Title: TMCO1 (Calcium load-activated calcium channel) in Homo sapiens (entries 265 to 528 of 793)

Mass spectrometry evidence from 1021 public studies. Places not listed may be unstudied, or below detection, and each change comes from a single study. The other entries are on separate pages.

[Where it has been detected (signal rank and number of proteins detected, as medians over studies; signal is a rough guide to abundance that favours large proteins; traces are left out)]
- SIG-M5 cells [rank 1900 of 5800 (1 study)]
- liver microtissues [rank 890 of 1300 (1 study)]
- valve interstitial cells [rank 2100 of 7600 (1 study)]
- liver [rank 1700 of 4900 (15 studies, middle half 1000 to 2200)]
- HEL cells [rank 1800 of 5500 (1 study)]
- cardiac microtissue [rank 1400 of 3300 (1 study)]
- sonicate fluid [rank 1300 of 2700 (1 study)]
- hepatocyte spheroids [rank 1400 of 3400 (2 studies, 1300 to 1600)]
- MM.1S cells [rank 1800 of 5400 (7 studies, 1400 to 5800)]
- Huh7 xenograft tumor (Homo sapiens with Mus musculus) [rank 1600 of 4400 (1 study)]
- lung adenocarcinoma cells [rank 2100 of 7100 (2 studies, 1300 to 2800)]
- Capan-2 cells [rank 1500 of 3700 (2 studies, 1300 to 1700)]
- colon goblet cells [rank 2000 of 6800 (1 study)]
- patient-derived glioblastoma cells [rank 1600 of 4100 (1 study)]
- low-density neutrophils [rank 1400 of 3200 (1 study)]
- ML-2 cells [rank 1900 of 5800 (1 study)]
- BPH1 cells [rank 1000 of 1600 (1 study)]
- HLE-B3 cells [rank 1700 of 4600 (1 study)]
- tumor pericytes [rank 1900 of 5600 (1 study)]
- OMM2.3 cells [rank 1500 of 3300 (1 study)]
- colorectal tumor [rank 2000 of 6100 (3 studies, 1600 to 2400)]
- iPSC-derived cardiomyocytes [rank 2000 of 6200 (5 studies, 1400 to 2500)]
- intermediate monocytes [rank 1600 of 4100 (1 study)]
- colorectal adenoma [rank 2000 of 6300 (2 studies, 2000 to 2100)]
- SiHa cells (Homo sapiens with Human papillomavirus type 16) [rank 1600 of 3900 (1 study)]
- blood [rank 1500 of 3400 (1 study)]
- trophoblast stem cells [rank 1900 of 5200 (2 studies, 1100 to 2700)]
- SNU-387 cells [rank 2100 of 6300 (2 studies, 1200 to 2900)]
- Kasumi-1 cells [rank 1900 of 5200 (2 studies, 1600 to 2200)]
- MKL-1 cells (Homo sapiens with Merkel cell polyomavirus) [rank 1600 of 3900 (1 study)]
- epidermal keratinocytes [rank 1500 of 3400 (2 studies, 1100 to 1900)]
- liver sinusoidal endothelial cells [rank 2200 of 6800 (1 study)]
- dermal fibroblasts [rank 2000 of 5700 (8 studies, middle half 1300 to 2500)]
- brain microvascular endothelial cells [rank 1800 of 4900 (5 studies, 1700 to 1900)]
- pancreatic ductal adenocarcinoma cells [rank 990 of 1400 (1 study)]
- iPSC-derived neurons [rank 2200 of 6900 (5 studies, 1900 to 2800)]
- HFE cells [rank 1100 of 1700 (1 study)]
- skeletal muscle myotubes [rank 1600 of 3600 (1 study)]
- HEL92.1.7 cells [rank 2000 of 5800 (1 study)]
- iPSC-derived midbrain dopaminergic neurons [rank 2200 of 6800 (2 studies, 1600 to 2700)]
- skeletal muscle [rank 1500 of 3200 (7 studies, 330 to 2300)]
- neural stem cells [rank 2400 of 8400 (2 studies, 1500 to 3300)]
- SK-OV-3 cells [rank 1800 of 4900 (2 studies, 1700 to 1900)]
- MO3.13 cells [rank 1500 of 3200 (1 study)]
- SEM cells [rank 2400 of 8100 (1 study)]
- AML blasts [rank 2000 of 5800 (2 studies, 1800 to 2200)]
- jejunal enteroids [rank 2200 of 6700 (1 study)]
- pheochromocytoma cells [rank 1600 of 3600 (1 study)]
- ovarian carcinoma [rank 1800 of 4400 (1 study)]
- T-ALL cells [rank 2300 of 7500 (1 study)]
- aortic endothelial cells [rank 2100 of 6100 (2 studies, 1800 to 2400)]
- iPSC-derived astrocytes [rank 2200 of 6800 (4 studies, 1100 to 3200)]
- ReN-derived astrocytes [rank 1300 of 2300 (1 study)]
- mobilized peripheral blood CD34+ cells [rank 2400 of 8300 (1 study)]
- IMR-32 cells [rank 1500 of 3200 (1 study)]
- coronary artery smooth muscle cells [rank 1600 of 3600 (2 studies, 1300 to 1900)]
- skin fibroblasts [rank 1800 of 4500 (5 studies, 760 to 4600)]
- HMEC-1 cells [rank 1600 of 3300 (1 study)]
- pancreatic cancer cells [rank 2100 of 6300 (3 studies, 1300 to 2300)]
- A549 cells (Homo sapiens with Human adenovirus C serotype 5) [rank 2000 of 5600 (1 study)]
- SCaBER cells [rank 2000 of 5400 (1 study)]
- carotid atherosclerotic plaque [rank 1800 of 4400 (1 study)]
- HMC3 cells [rank 2500 of 8100 (2 studies, 460 to 4500)]
- jejunal mucosa [rank 2200 of 6400 (1 study)]
- prostate cancer organoids [rank 2300 of 7100 (1 study)]
- 2102Ep cells [rank 1600 of 3200 (1 study)]
- HSMM-C3 cells [rank 1800 of 4100 (1 study)]
- OCI-AML2 cells [rank 2000 of 5200 (2 studies, 1700 to 2300)]
- urothelial tumoroids [rank 1700 of 3800 (1 study)]
- breast tumor [rank 1900 of 4600 (3 studies, 1400 to 3300)]
- OE19 cells [rank 1600 of 3200 (1 study)]
- breast cell lines [rank 1400 of 2300 (1 study)]
- JSQ-3 cells [rank 1600 of 3300 (1 study)]
- MDA-MB-435 cells [rank 1300 of 2000 (1 study)]
- Huh7 cells (Homo sapiens with SARS coronavirus) [rank 2300 of 6500 (1 study)]
- H4 cells [rank 2000 of 5100 (1 study)]
- OCI-AML5 cells [rank 2200 of 5900 (1 study)]
- cerebellum [rank 1800 of 3700 (3 studies, 1700 to 2200)]
- 143B cells [rank 1900 of 4500 (1 study)]
- ME-1 cells [rank 2200 of 5800 (1 study)]
- SF188 cells [rank 1500 of 2800 (1 study)]
- HEK293T cells [rank 2200 of 5600 (33 studies, middle half 1400 to 2700)]
- A549 cells (Homo sapiens with Influenza A virus) [rank 2400 of 7100 (4 studies, 2000 to 4100)]
- N/TERT-1 keratinocytes [rank 2400 of 6900 (1 study)]
- LP-1 cells [rank 2600 of 8100 (1 study)]
- SQ20B cells [rank 1600 of 3200 (1 study)]
- KYSE-270 cells [rank 2600 of 8300 (1 study)]
- THP-1 cells (Homo sapiens with Semliki Forest virus) [rank 2000 of 4900 (1 study)]
- subcutaneous adipose tissue [rank 1800 of 3900 (2 studies, 1500 to 2200)]
- head and neck squamous cell carcinoma tumor [rank 2800 of 9200 (1 study)]
- N/TERT keratinocytes [rank 2000 of 4700 (1 study)]
- lung tumor [rank 2100 of 5100 (4 studies, 1400 to 2300)]
- ovarian tumor [rank 2500 of 7300 (3 studies, 1500 to 3100)]
- enteroids [rank 2300 of 6300 (1 study)]
- H1688 cells [rank 1400 of 2200 (1 study)]
- HD-MB03 cells [rank 1900 of 4300 (2 studies, 1500 to 2400)]
- MDA-MB-468 cells [rank 2200 of 5400 (4 studies, 1300 to 3800)]
- iPSC-derived microglia [rank 2400 of 6500 (3 studies, 1600 to 4300)]
- UT-7 cells [rank 2300 of 5900 (1 study)]
- H226 cells [rank 1700 of 3100 (1 study)]
- double-positive cells [rank 2200 of 5800 (1 study)]
- vertebra [rank 2200 of 5700 (1 study)]
- tumor [rank 2300 of 6200 (1 study)]
- ES-2 cells [rank 2100 of 4800 (1 study)]
- bronchial epithelial cells (Homo sapiens with Severe acute respiratory syndrome-related coronavirus) [rank 2200 of 5400 (1 study)]
- CHLA-266 cells [rank 1600 of 2700 (1 study)]
- HUVEC-CS cells [rank 2300 of 5900 (1 study)]
- EOL-1 cells [rank 2300 of 5900 (1 study)]
- dermal lymphatic endothelial cells [rank 2000 of 4600 (1 study)]
- neurons [rank 2300 of 5800 (1 study)]
- cortical plate [rank 1500 of 2600 (1 study)]
- IGROV1 cells [rank 2200 of 5200 (1 study)]
- bronchoalveolar lavage fluid [rank 2000 of 4600 (1 study)]
- SK-BR-3 cells [rank 2000 of 4400 (2 studies, 710 to 3300)]
- neuroepithelial stem cells [rank 1700 of 3200 (1 study)]
- DKFZ-BT66 cells [rank 2300 of 5700 (1 study)]
- MelJuSo cells [rank 2100 of 5000 (2 studies, 1800 to 2500)]
- OVCAR-8 cells [rank 2300 of 6000 (3 studies, 1200 to 3100)]
- HFFF2 cells (Homo sapiens with Human betaherpesvirus 5) [rank 2500 of 6800 (1 study)]
- lung [rank 2300 of 5800 (5 studies, 1200 to 3800)]
- SKOV3-IP1 cells [rank 2400 of 6300 (1 study)]
- A673 cells [rank 2400 of 5900 (2 studies, 2100 to 2600)]
- myocardium [rank 2400 of 6000 (1 study)]
- HCT116 cells [rank 2400 of 6000 (23 studies, middle half 1700 to 2800)]
- cerebral organoids [rank 2500 of 6800 (5 studies, 1800 to 3600)]
- brown adipocytes [rank 1700 of 3100 (1 study)]
- iPSC-derived cardiac cells [rank 2600 of 6800 (1 study)]
- cerebral cortex [rank 2300 of 5500 (1 study)]
- astrocytes [rank 2100 of 4800 (2 studies, 1500 to 2800)]
- KURAMOCHI cells [rank 2200 of 5100 (1 study)]
- A2780 cells [rank 2700 of 7300 (3 studies, 2200 to 5100)]
- bronchial epithelial cells (Homo sapiens with Severe acute respiratory syndrome coronavirus 2) [rank 2300 of 5400 (1 study)]
- LM3 cells [rank 2300 of 5300 (1 study)]
- NT2-D1 cells [rank 2200 of 4800 (1 study)]
- low-grade serous ovarian cancer cells [rank 1800 of 3400 (1 study)]
- bronchial epithelial cells [rank 2100 of 4600 (2 studies, 2000 to 2200)]
- TIG-3 cells [rank 2500 of 6700 (1 study)]
- keratinocytes [rank 2000 of 4100 (6 studies, 1000 to 2800)]
- BT-549 cells [rank 2600 of 7000 (3 studies, 1400 to 3200)]
- proximal tubular epithelial cells [rank 2500 of 6400 (1 study)]
- pericytes [rank 2500 of 6500 (1 study)]
- SK-N-BE(2) cells (Homo sapiens with Human alphaherpesvirus 3) [rank 2400 of 5600 (1 study)]
- HAP1 cells [rank 2700 of 7100 (9 studies, middle half 1800 to 3000)]
- KM12L4a cells [rank 2400 of 5600 (1 study)]
- HT-1080 cells [rank 2200 of 5000 (5 studies, 820 to 2400)]
- OCI-AML3 cells [rank 2100 of 4300 (3 studies, 1500 to 2500)]
- cortical organoids [rank 2200 of 4900 (4 studies, 1800 to 3200)]
- interventricular septum [rank 2400 of 5400 (1 study)]
- KMS-34 cells [rank 2200 of 4700 (1 study)]
- cytotrophoblast progenitor cells [rank 1700 of 2900 (1 study)]
- GSC456 glioblastoma stem cells [rank 2700 of 7000 (1 study)]
- VL-17A cells [rank 2500 of 6100 (1 study)]
- Ramos cells [rank 2400 of 5500 (4 studies, 1300 to 3300)]
- iPS cells [rank 2100 of 4300 (3 studies, 720 to 2600)]
- differentiated neural progenitor cells [rank 2500 of 5900 (1 study)]
- foreskin fibroblasts [rank 1800 of 3000 (3 studies, 840 to 3200)]
- soleus muscle [rank 1900 of 3600 (1 study)]
- brain organoids (Homo sapiens with Oropouche virus) [rank 2400 of 5200 (1 study)]
- embryonic stem cells [rank 2800 of 7200 (5 studies, 1800 to 5900)]
- lymphoblastoid cells [rank 2000 of 3600 (2 studies, 1800 to 2100)]
- astrocytes (Homo sapiens with Human immunodeficiency virus 1 with Severe acute respiratory syndrome coronavirus 2) [rank 2400 of 5600 (1 study)]
- ventricular zone [rank 1700 of 2600 (1 study)]
- urothelial tumor cells [rank 2000 of 3700 (1 study)]
- kidney cortex [rank 2600 of 6200 (1 study)]
- urine [rank 1600 of 2300 (1 study)]
- hTERT RPE-1 cells [rank 2900 of 7800 (2 studies, 1700 to 4100)]
- bone marrow mesenchymal stromal cells [rank 2300 of 4800 (2 studies, 1400 to 3200)]
- CD8+ T cells [rank 1700 of 2600 (1 study)]
- brain [rank 2300 of 4900 (2 studies, 1400 to 3200)]
- HBLAK cells [rank 1600 of 2400 (1 study)]
- urothelial cells [rank 2900 of 7500 (1 study)]
- PeTa cells [rank 2000 of 3700 (1 study)]
- left ventricle [rank 2700 of 6700 (2 studies, 2000 to 3400)]
- HK-2 cells [rank 2300 of 4600 (2 studies, 1900 to 2600)]
- LS180 cells [rank 3500 of 11000 (1 study)]
- transplanted colon organoids [rank 2300 of 4700 (1 study)]
- NB4 cells [rank 2400 of 4900 (2 studies, 2100 to 2700)]
- peripheral blood leukocytes [rank 2100 of 4100 (1 study)]
- heart [rank 2200 of 4200 (1 study)]
- pericytes (Homo sapiens with Severe acute respiratory syndrome coronavirus 2) [rank 2700 of 6500 (1 study)]
- A549 cells (Homo sapiens with Severe acute respiratory syndrome coronavirus 2) [rank 2500 of 5500 (2 studies, 1200 to 3900)]
- pericytes (Homo sapiens with Human immunodeficiency virus 1 with Severe acute respiratory syndrome coronavirus 2) [rank 2700 of 6500 (1 study)]
- SU-DIPGXIII cells [rank 1700 of 2600 (1 study)]
- occipital cortex [rank 2100 of 3800 (1 study)]
- A549 cells (Homo sapiens with Simian adenovirus Y25 with Severe acute respiratory syndrome coronavirus 2) [rank 2700 of 6400 (1 study)]
- SUP-T1 cells [rank 1800 of 2700 (2 studies, 1600 to 2000)]
- urothelial cells (Homo sapiens with BK polyomavirus) [rank 3000 of 7500 (1 study)]
- iPSC-derived midbrain progenitor cells [rank 2800 of 6700 (1 study)]
- A375 cells [rank 2700 of 6000 (13 studies, middle half 1600 to 3100)]
- WPMY-1 cells [rank 1900 of 3100 (1 study)]
- melanoma [rank 3000 of 7300 (3 studies, 2900 to 3000)]
- CD34+ bone marrow cells [rank 2200 of 4100 (1 study)]
- HPDE cells [rank 1700 of 2500 (1 study)]
- epithelial cells [rank 1900 of 2900 (1 study)]
- heart left ventricle [rank 2900 of 6800 (2 studies, 2100 to 3600)]
- hippocampal graft (Homo sapiens with Mus musculus) [rank 3100 of 7600 (1 study)]
- temporal cortex [rank 2400 of 4800 (2 studies, 2100 to 2800)]
- renal proximal tubular epithelial cells [rank 3100 of 7500 (1 study)]
- LS1034 cells [rank 3100 of 7900 (1 study)]
- midbrain organoids [rank 2800 of 6300 (1 study)]
- astrocytes (Homo sapiens with Severe acute respiratory syndrome coronavirus 2) [rank 2600 of 5600 (1 study)]
- exocrine pancreas parenchyma [rank 2700 of 5900 (1 study)]
- RKO cells [rank 2700 of 5600 (8 studies, middle half 2100 to 2900)]
- KG-1 cells [rank 2800 of 6000 (1 study)]
- intrahepatic cholangiocarcinoma cell lines [rank 1800 of 2700 (1 study)]
- intestinal epithelial cell monolayers [rank 2600 of 5500 (1 study)]
- bone marrow stromal stem cells [rank 2200 of 3700 (1 study)]
- iPSC-derived podocytes [rank 2100 of 3400 (1 study)]
- AMO-1 cells [rank 2600 of 5300 (1 study)]
- metastatic pancreatic ductal adenocarcinoma tumor [rank 3000 of 7000 (1 study)]
- A549-ACE2 cells [rank 2700 of 5700 (3 studies, 650 to 3200)]
- fibroblasts (Homo sapiens with human cytomegalovirus) [rank 2900 of 6600 (1 study)]
- adrenal gland [rank 3000 of 6900 (2 studies, 930 to 5100)]
- pancreatic tumor epithelium [rank 2000 of 3200 (1 study)]
- cancer-associated fibroblasts [rank 3000 of 6700 (2 studies, 1600 to 4400)]
- SUM159PT cells [rank 2700 of 5500 (3 studies, 1300 to 3000)]
- myoblasts [rank 2100 of 3400 (1 study)]
- HBEC3-KT cells [rank 2500 of 4600 (1 study)]
- placenta barrier model [rank 3100 of 7000 (1 study)]
- olfactory mucosa [rank 2100 of 3300 (1 study)]
- A549-ACE2 cells (Homo sapiens with Severe acute respiratory syndrome coronavirus 2) [rank 2800 of 5700 (3 studies, 680 to 3200)]
- UM-UC-3 cells [rank 2600 of 5200 (1 study)]
- aortic smooth muscle cells [rank 2700 of 5300 (1 study)]
- SD-1 cells [rank 2800 of 5700 (1 study)]
- pluripotent stem cell-derived neurons [rank 2400 of 4100 (1 study)]
- differentiated neurons [rank 2100 of 3200 (1 study)]
- NLF cells [rank 2200 of 3600 (1 study)]
- ARPE-19 cells [rank 3000 of 6600 (2 studies, 1400 to 4600)]
- craniopharyngioma [rank 2200 of 3600 (1 study)]
- Hs 578T cells [rank 2800 of 5800 (1 study)]
- SeAx cells [rank 2200 of 3500 (1 study)]
- bone marrow plasma cells [rank 2600 of 4900 (2 studies, 1700 to 3600)]
- SW1990 cells [rank 3100 of 7000 (1 study)]
- Expi293F cells [rank 2200 of 3400 (1 study)]
- myoblasts (Homo sapiens with Zika virus) [rank 2200 of 3300 (1 study)]
- Ewing sarcoma xenograft tumors (Homo sapiens with Mus musculus) [rank 2800 of 5600 (1 study)]
- mesenchymal stem cells [rank 2600 of 4800 (4 studies, 870 to 3600)]
- renal proximal tubular epithelial cells (Homo sapiens with BK polyomavirus) [rank 3300 of 7500 (1 study)]
- RPTEC/TERT1 cells [rank 2400 of 4000 (1 study)]
- A1847 cells [rank 2500 of 4400 (1 study)]
- peripheral blood leukemia cells [rank 2900 of 5600 (3 studies, 1300 to 3200)]
- UPMD2 cells [rank 2200 of 3200 (1 study)]
- SNU-C5 cells (Homo sapiens with Escherichia coli) [rank 3700 of 9100 (1 study)]
- Tig120 fibroblasts [rank 2300 of 3500 (1 study)]
- JeKo-1 cells [rank 2900 of 5500 (1 study)]
- KG-1a cells [rank 3000 of 6000 (1 study)]
- colon [rank 2600 of 4400 (4 studies, 740 to 2700)]
- induced neurons [rank 3400 of 7600 (3 studies, 1500 to 3700)]
- SaOS-2 cells [rank 3300 of 7000 (1 study)]
- skull [rank 2800 of 5100 (1 study)]
- SET-2 cells [rank 3000 of 5900 (1 study)]
- MRC-5 cells (Homo sapiens with Simian adenovirus Y25 with Severe acute respiratory syndrome coronavirus 2) [rank 3100 of 5900 (1 study)]
- breast [rank 3200 of 6600 (2 studies, 3200 to 3300)]
- nasal epithelium ALI culture (Homo sapiens with Severe acute respiratory syndrome coronavirus 2) [rank 2600 of 4300 (1 study)]
- WaGa cells (Homo sapiens with Merkel cell polyomavirus) [rank 2600 of 4200 (1 study)]
- WM239A cells [rank 3400 of 7200 (1 study)]
- CA1 region of hippocampus [rank 2900 of 5300 (1 study)]
- premotor cortex [rank 2400 of 3700 (1 study)]
- Flp-In 293 cells [rank 3500 of 7700 (1 study)]
- high-grade glioma [rank 2700 of 4600 (1 study)]
- QH cells [rank 2400 of 3500 (1 study)]
- SNU-C5 cells [rank 3600 of 8000 (1 study)]
- MRC-5 cells [rank 2800 of 4700 (2 studies, 2400 to 3200)]
- HCCLM3 cells [rank 3100 of 5800 (1 study)]